rpsG Small ribosomal subunit protein uS7 in Vibrio cholerae

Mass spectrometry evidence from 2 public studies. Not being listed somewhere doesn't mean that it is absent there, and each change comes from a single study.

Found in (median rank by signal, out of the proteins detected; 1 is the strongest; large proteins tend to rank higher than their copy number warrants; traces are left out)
cultured cells  #130 of 2200 (1 study)

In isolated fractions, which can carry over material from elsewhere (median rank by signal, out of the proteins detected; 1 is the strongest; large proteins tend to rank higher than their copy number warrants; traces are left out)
cultured cells, membranes  #140 of 1700 (1 study)

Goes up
luxO and hapR double knockout vs luxO knockout, in Vibrio cholerae cells: 1.5-fold (n=4)

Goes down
rpoN knockout vs wild type, in Vibrio cholerae cells: 1.4-fold (n=4)
luxO knockout vs wild type, in Vibrio cholerae cells: 1.3-fold (n=4)